Phylloquinone

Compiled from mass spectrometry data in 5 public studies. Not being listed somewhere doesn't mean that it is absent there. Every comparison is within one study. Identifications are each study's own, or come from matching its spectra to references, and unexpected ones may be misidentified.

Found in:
* liver (Mus musculus) | 2 studies
* fruit (Eriobotrya japonica) | 1 study
* amniotic fluid (Homo sapiens) | 1 study
* kidney cortex (Mus musculus) | 1 study
* heart (Mus musculus) | 1 study